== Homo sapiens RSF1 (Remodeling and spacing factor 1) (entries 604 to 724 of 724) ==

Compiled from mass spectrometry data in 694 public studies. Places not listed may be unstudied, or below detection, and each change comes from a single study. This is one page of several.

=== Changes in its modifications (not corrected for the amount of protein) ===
  S1277 phosphorylation (Q96T23): human retinal pigment epithelial cells | USP7 inhibitor (4 h) vs untreated | 1.9× lower (n=2)
  S1277 phosphorylation (Q96T23): human retinal pigment epithelial cells | okadaic acid vs untreated | 2.2× lower (n=3)
  S1277 phosphorylation (Q96T23): human RPE1 epithelial cells | DYRK1B-SFB overexpression (doxycycline, 36 h) vs DYRK1B control line | 1.4× lower (n=2)
  S1282 phosphorylation (Q96T23): human ACHN kidney cancer cells with RICTOR shRNA vs human ACHN kidney cancer cells with scrambled shRNA | RICTOR shRNA vs scrambled shRNA, both after ionizing irradiation | 5.2× lower (n=4)
  S1282 phosphorylation (Q96T23): human foreskin fibroblast HFF-1 cells | monkeypox virus infection (12 h) vs mock | 2.2× higher (n=5)
  S1282 phosphorylation (Q96T23): human HMEC-1 microvascular endothelial cells | cardiac progenitor cell EVs (30 min) vs PBS | 1.7× lower (n=3)
  S1282 phosphorylation (Q96T23): human HMEC-1 microvascular endothelial cells | calcium ionophore-derived EVs (30 min) vs PBS | 1.6× lower (n=3)
  S1282 phosphorylation (Q96T23): human MIA PaCa-2 pancreatic cancer cells | MRTX1257 (24 h) vs DMSO | 1.5× higher (n=4)
  S1282 phosphorylation (Q96T23): human PANC-1 pancreatic carcinoma cells | vvDD-IL2 vaccinia virus infection vs mock | 1.3× lower (n=4)
  S1282 phosphorylation (Q96T23): human retinal pigment epithelial cells | USP7 inhibitor (2 h) vs untreated | 1.5× lower (n=3)
  S1282 phosphorylation (Q96T23): human retinal pigment epithelial cells | USP7 inhibitor (4 h) vs untreated | 1.8× lower (n=2)
  S1282 phosphorylation (Q96T23): human retinal pigment epithelial cells | okadaic acid vs untreated | 2.1× lower (n=3)
  S1282 phosphorylation (Q96T23): human RPE1 epithelial cells | DYRK1B-SFB overexpression (doxycycline, 36 h) vs DYRK1B control line | 1.3× lower (n=2)
  S1282 phosphorylation (Q96T23): human RPE-1 retinal pigment epithelial cells | kinase-dead DYRK1A(K188R)-SFB vs wild-type DYRK1A-SFB overexpression | 1.3× lower (n=4)
  S1282 phosphorylation (Q96T23): human SW-480 colorectal adenocarcinoma cells | LB-100 (4 µM, 12 h) vs untreated | 1.6× lower (n=4)
  S1310 phosphorylation (Q96T23): human foreskin fibroblast HFF-1 cells | monkeypox virus infection (24 h) vs mock | 1.7× higher (n=5)
  S1310 phosphorylation (Q96T23): human retinal pigment epithelial cells | USP7 inhibitor (2 h) vs untreated | 1.4× lower (n=3)
  S1310 phosphorylation (Q96T23): human retinal pigment epithelial cells | USP7 inhibitor (4 h) vs untreated | 1.4× lower (n=2)
  S1310 phosphorylation (Q96T23): human SW-480 colorectal adenocarcinoma cells | LB-100 (4 µM, 12 h) vs untreated | 1.6× lower (n=4)
  S1345 phosphorylation (Q96T23): human retinal pigment epithelial cells | okadaic acid vs untreated | 1.5× lower (n=3)
  S1345 phosphorylation (Q96T23): differentiated human SGBS adipocytes at day 12 vs human SGBS preadipocytes | differentiated adipocytes (solvent) vs preadipocytes | 3.7× lower (n=4)
  S1345 phosphorylation (Q96T23): human pluripotent stem cells differentiating into cerebral organoids | 4 days vs 0 min of differentiation | 1.4× higher (n=4)
  S1345 phosphorylation (Q96T23): human pluripotent stem cells differentiating into cerebral organoids | 8 days vs 0 min of differentiation | 1.4× higher (n=4)
  S1345 phosphorylation (Q96T23): human SW-480 colorectal adenocarcinoma cells | LB-100 (4 µM, 12 h) vs untreated | 1.6× lower (n=4)
  S1359 phosphorylation (Q96T23): human OVCAR5 ovarian cancer cells | cisplatin for 24 h vs untreated, V5 control cells | 1.9× higher (n=4)
  S1359 phosphorylation (Q96T23): human OVCAR5 ovarian cancer cells | cisplatin for 24 h vs untreated, V5-CT45 cells | 2.3× higher (n=4)
  S1359 phosphorylation (Q96T23): human pancreatic ductal adenocarcinoma cells | copanlisib plus subasumstat (24 h) vs vehicle control (24 h) | 1.8× higher (n=3)
  S1359 phosphorylation (Q96T23): human U251 glioblastoma cells | 10 µM ALGERNON (72 h) vs untreated | 2.6× lower (n=4)
  S1364 phosphorylation (Q96T23): human pancreatic ductal adenocarcinoma cells | copanlisib plus subasumstat (24 h) vs vehicle control (24 h) | 1.6× lower (n=3)
  S1375 phosphorylation (Q96T23): human OVCAR5 ovarian cancer cells | cisplatin for 24 h vs untreated, V5 control cells | 1.8× higher (n=4)
  S1375 phosphorylation (Q96T23): human OVCAR5 ovarian cancer cells | cisplatin for 24 h vs untreated, V5-CT45 cells | 1.8× higher (n=4)
  S1375 phosphorylation (Q96T23): human pluripotent stem cells differentiating into cerebral organoids | 8 days vs 0 min of differentiation | 1.4× lower (n=4)
  S223 phosphorylation (Q96T23): human pancreatic ductal adenocarcinoma cells | copanlisib plus subasumstat (24 h) vs vehicle control (24 h) | 2× higher (n=3)
  S224 phosphorylation (Q96T23): human pancreatic ductal adenocarcinoma cells | copanlisib (24 h) vs vehicle control (24 h) | 2× higher (n=3)
  S224 phosphorylation (Q96T23): human pancreatic ductal adenocarcinoma cells | copanlisib plus subasumstat (24 h) vs vehicle control (24 h) | 2× higher (n=3)
  S227 phosphorylation (Q96T23): human 5637 bladder cancer cells | hypoxia and glucose deprivation vs normoxia and glucose-replete | 1.7× higher (n=3)
  S227 phosphorylation (Q96T23): human pluripotent stem cells differentiating into cerebral organoids | 4 days vs 0 min of differentiation | 1.7× higher (n=4)
  S227 phosphorylation (Q96T23): human pluripotent stem cells differentiating into cerebral organoids | 8 days vs 0 min of differentiation | 1.8× higher (n=4)
  S227 phosphorylation (Q96T23): human U251 glioblastoma cells | 10 µM L41 (72 h) vs untreated | 2× lower (n=4)
  S227 phosphorylation (Q96T23): orthotopic xenograft tumours of human HPAF-II pancreatic cancer cells in NSG mice | ETC-159 (56 h) vs vehicle | 2.5× lower (n=5)
  S392 phosphorylation (Q96T23): human cardiac myocytes (HCM) in culture | 10% serum (10 min) vs untreated | 12× higher (n=4)
  S392 phosphorylation (Q96T23): human DLD-1 cells | 10% serum (10 min) vs untreated | 14× higher (n=4)
  S392 phosphorylation (Q96T23): human HaCaT cells | 10% serum (10 min) vs untreated | 6.5× higher (n=4)
  S392 phosphorylation (Q96T23): human ML-1 cells | 10% serum (10 min) vs untreated | 2× higher (n=4)
  S392 phosphorylation (Q96T23): human OVCAR5 ovarian cancer cells | cisplatin for 24 h vs untreated, V5-CT45 cells | 1.7× higher (n=4)
  S392 phosphorylation (Q96T23): human OVCAR-8 ovarian cancer cells | brigatinib (2.5 µM, 1 h) vs untreated | 2.7× lower (n=3)
  S392 phosphorylation (Q96T23): human OVCAR-8 ovarian cancer cells | brigatinib (2.5 µM, 24 h) vs untreated | 3.6× lower (n=3)
  S392 phosphorylation (Q96T23): human SW-480 colorectal adenocarcinoma cells | LB-100 (4 µM, 12 h) vs untreated | 7.8× higher (n=4)
  S397 phosphorylation (Q96T23): human 5637 bladder cancer cells | hypoxia and glucose deprivation vs normoxia and glucose-replete | 3.6× lower (n=3)
  S397 phosphorylation (Q96T23): human BL-2 Burkitt lymphoma cells | 30 min anti-IgM stimulation vs unstimulated, both with DMSO solvent | 2.2× lower (n=2)
  S397 phosphorylation (Q96T23): human cardiac myocytes (HCM) in culture | 10% serum (10 min) vs untreated | 8.1× lower (n=4)
  S397 phosphorylation (Q96T23): FACS-sorted erythroid cells from in vitro differentiation of human CD34+ hematopoietic stem and progenitor cells | orthochromatic stage vs polychromatophilic stage | 4× lower (n=4)
  S397 phosphorylation (Q96T23): human NCI-H358 lung cancer cells | MRTX1257 (24 h) vs DMSO | 2.2× lower (n=4)
  S397 phosphorylation (Q96T23): human HCT116 cells | Salmonella infection (30 min) vs uninfected | 2.4× lower (n=3)
  S397 phosphorylation (Q96T23): human MIA PaCa-2 pancreatic cancer cells | MRTX1257 (24 h) vs DMSO | 2× lower (n=4)
  S397 phosphorylation (Q96T23): human MM.1S multiple myeloma cells | 18 nM carfilzomib (24 h) vs DMSO | 7.6× lower (n=3)
  S397 phosphorylation (Q96T23): human PANC-1 pancreatic carcinoma cells | vvDD-IL2 vaccinia virus infection vs mock | 1.6× lower (n=4)
  S397 phosphorylation (Q96T23): human pancreatic ductal adenocarcinoma cells | copanlisib (24 h) vs vehicle control (24 h) | 2.4× lower (n=3)
  S397 phosphorylation (Q96T23): human pancreatic ductal adenocarcinoma cells | copanlisib plus subasumstat (24 h) vs vehicle control (24 h) | 1.8× lower (n=3)
  S397 phosphorylation (Q96T23): human retinal pigment epithelial cells | USP7 inhibitor (2 h) vs untreated | 4.6× lower (n=3)
  S397 phosphorylation (Q96T23): human retinal pigment epithelial cells | USP7 inhibitor (4 h) vs untreated | 5.1× lower (n=2)
  S397 phosphorylation (Q96T23): human retinal pigment epithelial cells | okadaic acid vs untreated | 3.6× lower (n=3)
  S397 phosphorylation (Q96T23): human RPE1 epithelial cells | DYRK1B-SFB overexpression (doxycycline, 36 h) vs DYRK1B control line | 2.8× lower (n=2)
  S397 phosphorylation (Q96T23): human RPE-1 retinal pigment epithelial cells | DYRK1A(WT)-SFB overexpression vs parental | 3.2× lower (n=4)
  S397 phosphorylation (Q96T23): human RPE-1 retinal pigment epithelial cells | kinase-dead DYRK1A(K188R)-SFB vs wild-type DYRK1A-SFB overexpression | 3.1× higher (n=4)
  S397 phosphorylation (Q96T23): human pluripotent stem cells differentiating into cerebral organoids | 8 days vs 0 min of differentiation | 1.6× lower (n=4)
  S397 phosphorylation (Q96T23): human SW837 colorectal cancer cells | MRTX1257 (24 h) vs DMSO | 2.5× lower (n=4)
  S473 phosphorylation (Q96T23): human 59M ovarian cancer cells | CT45 siRNA vs control siRNA, carboplatin | 1.9× lower (n=4)
  S473 phosphorylation (Q96T23): human NCI-H358 lung cancer cells | MRTX1257 (24 h) vs DMSO | 1.5× lower (n=4)
  S473 phosphorylation (Q96T23): human OVCAR5 ovarian cancer cells | cisplatin for 24 h vs untreated, V5-CT45 cells | 1.8× lower (n=4)
  S473 phosphorylation (Q96T23): human retinal pigment epithelial cells | okadaic acid vs untreated | 1.5× lower (n=3)
  S473 phosphorylation (Q96T23): human RPE-1 retinal pigment epithelial cells | kinase-dead DYRK1A(K188R)-SFB vs wild-type DYRK1A-SFB overexpression | 2.1× higher (n=4)
  S473 phosphorylation (Q96T23): human SW-480 colorectal adenocarcinoma cells | LB-100 (4 µM, 12 h) vs untreated | 1.5× lower (n=4)
  S473 phosphorylation (Q96T23): human SW837 colorectal cancer cells | MRTX1257 (24 h) vs DMSO | 1.5× lower (n=4)
  S473 phosphorylation (Q96T23): human SW837 colorectal cancer cells | MRTX1257 (72 h) vs DMSO | 2.1× lower (n=4)
  S524 phosphorylation (Q96T23): human ML-1 cells | 10% serum (10 min) vs untreated | 2.2× lower (n=4)
  S540 phosphorylation (Q96T23): human retinal pigment epithelial cells | USP7 inhibitor (4 h) vs untreated | 1.3× lower (n=2)
  S540 phosphorylation (Q96T23): human retinal pigment epithelial cells | okadaic acid vs untreated | 2.3× higher (n=3)
  S604 phosphorylation (Q96T23): human foreskin fibroblast HFF-1 cells | monkeypox virus infection (24 h) vs mock | 1.5× higher (n=5)
  S604 phosphorylation (Q96T23): human Jurkat T cells | activation for 6 h vs unstimulated | 1.5× lower (n=3)
  S604 phosphorylation (Q96T23): human OVCAR5 ovarian cancer cells | cisplatin for 24 h vs untreated, V5-CT45 cells | 1.8× lower (n=4)
  S604 phosphorylation (Q96T23): human RPE1 epithelial cells | DYRK1B-SFB overexpression (doxycycline, 36 h) vs DYRK1B control line | 1.6× higher (n=2)
  S604 phosphorylation (Q96T23): human skin-derived mast cells cultured from skin | SCF (30 min) vs untreated | 1.7× lower (n=3)
  S604 phosphorylation (Q96T23): human skin-derived mast cells cultured from foreskin tissue | SCF (30 min) vs untreated | 1.7× lower (n=3)
  S604 phosphorylation (Q96T23): human pluripotent stem cells differentiating into cerebral organoids | 4 days vs 0 min of differentiation | 1.5× higher (n=4)
  S604 phosphorylation (Q96T23): human pluripotent stem cells differentiating into cerebral organoids | 8 days vs 0 min of differentiation | 1.6× higher (n=4)
  S622 phosphorylation (Q96T23): human OVCAR5 ovarian cancer cells | cisplatin for 24 h vs untreated, V5 control cells | 2.2× higher (n=4)
  S622 phosphorylation (Q96T23): human OVCAR5 ovarian cancer cells | cisplatin for 24 h vs untreated, V5-CT45 cells | 3.1× higher (n=4)
  S622 phosphorylation (Q96T23): human retinal pigment epithelial cells | USP7 inhibitor (2 h) vs untreated | 1.8× lower (n=3)
  S622 phosphorylation (Q96T23): human retinal pigment epithelial cells | USP7 inhibitor (4 h) vs untreated | 2.5× lower (n=2)
  S622 phosphorylation (Q96T23): human retinal pigment epithelial cells | okadaic acid vs untreated | 1.3× lower (n=3)
  S622 phosphorylation (Q96T23): human SW-480 colorectal adenocarcinoma cells | LB-100 (4 µM, 12 h) vs untreated | 1.5× lower (n=4)
  S622 phosphorylation (Q96T23): human U251 glioblastoma cells | 10 µM ALGERNON (72 h) vs untreated | 2.7× lower (n=4)
  S622 and/or S629 phosphorylation (Q96T23): human Jurkat T cells | activation for 6 h vs unstimulated | 2× higher (n=3)
  S629 phosphorylation (Q96T23): human SW-480 colorectal adenocarcinoma cells | LB-100 (4 µM, 12 h) vs untreated | 1.5× lower (n=4)
  S629 phosphorylation (Q96T23): human U251 glioblastoma cells | 1 µM L41 (72 h) vs untreated | 19× lower (n=4)
  S629 phosphorylation (Q96T23): human U251 glioblastoma cells | 10 µM ALGERNON (72 h) vs untreated | 2.9× lower (n=4)
  S748 phosphorylation (Q96T23): human 59M ovarian cancer cells | CT45 siRNA vs control siRNA, untreated | 2.5× lower (n=4)
  S748 phosphorylation (Q96T23): human OVCAR5 ovarian cancer cells | cisplatin for 24 h vs untreated, V5-CT45 cells | 3.9× lower (n=4)
  S748 phosphorylation (Q96T23): differentiated human SGBS adipocytes at day 12 | 2 µM rosiglitazone vs solvent control | 1.9× lower (n=4)
  S748 phosphorylation (Q96T23): differentiated human SGBS adipocytes at day 12 vs human SGBS preadipocytes | differentiated adipocytes (solvent) vs preadipocytes | 2.4× higher (n=4)
  S778 phosphorylation (Q96T23): human NCI-H358 lung cancer cells | MRTX1257 (24 h) vs DMSO | 1.5× lower (n=4)
  S874 phosphorylation (Q96T23): human PANC-1 pancreatic carcinoma cells | vvDD-IL2 vaccinia virus infection vs mock | 1.6× lower (n=4)
  T1278 phosphorylation (Q96T23): human foreskin fibroblast HFF-1 cells | monkeypox virus infection (12 h) vs mock | 2.2× higher (n=5)
  T1305 phosphorylation (Q96T23): human 59M ovarian cancer cells | CT45 siRNA vs control siRNA, untreated | 1.6× lower (n=4)
  T1305 phosphorylation (Q96T23): human foreskin fibroblast HFF-1 cells | monkeypox virus infection (24 h) vs mock | 1.6× higher (n=5)
  T1305 phosphorylation (Q96T23): human OVCAR5 ovarian cancer cells | cisplatin for 24 h vs untreated, V5 control cells | 3.4× higher (n=4)
  T1305 phosphorylation (Q96T23): human OVCAR5 ovarian cancer cells | cisplatin for 24 h vs untreated, V5-CT45 cells | 3.2× higher (n=4)
  T1305 phosphorylation (Q96T23): human retinal pigment epithelial cells | USP7 inhibitor (2 h) vs untreated | 1.4× lower (n=3)
  T1305 phosphorylation (Q96T23): human retinal pigment epithelial cells | USP7 inhibitor (4 h) vs untreated | 1.5× lower (n=2)
  T1305 phosphorylation (Q96T23): human RPE-1 retinal pigment epithelial cells | kinase-dead DYRK1A(K188R)-SFB vs wild-type DYRK1A-SFB overexpression | 1.5× lower (n=4)
  T1305 phosphorylation (Q96T23): differentiated human SGBS adipocytes at day 12 | 2 µM rosiglitazone vs solvent control | 3.6× lower (n=4)
  T408 phosphorylation (Q96T23): human H1975 lung adenocarcinoma cells | osimertinib-resistant AZR4 vs sensitive parental, both treated with 50 nM osimertinib for 1 h | 2.3× higher (n=3)
  T408 phosphorylation (Q96T23): differentiated human SGBS adipocytes at day 12 vs human SGBS preadipocytes | differentiated adipocytes (solvent) vs preadipocytes | 2× lower (n=4)
  T594 phosphorylation (Q96T23): differentiated human SGBS adipocytes at day 12 | 2 µM rosiglitazone vs solvent control | 3.7× lower (n=4)
  T628 phosphorylation (Q96T23): human MIA PaCa-2 cells | 10% serum (10 min) vs untreated | 48× higher (n=4)
  T628 phosphorylation (Q96T23): human ML-1 cells | 10% serum (10 min) vs untreated | 13× lower (n=4)
  Y1281 phosphorylation (Q96T23): human retinal pigment epithelial cells | USP7 inhibitor (2 h) vs untreated | 1.6× lower (n=3)
  Y1281 phosphorylation (Q96T23): human retinal pigment epithelial cells | USP7 inhibitor (4 h) vs untreated | 2× lower (n=2)
  Y1281 phosphorylation (Q96T23): human retinal pigment epithelial cells | okadaic acid vs untreated | 1.9× lower (n=3)
  Y472 phosphorylation (Q96T23): human BE(2)-C MYCN-amplified neuroblastoma cells | MitoQ vs untreated | quantified only in MitoQ (n=3)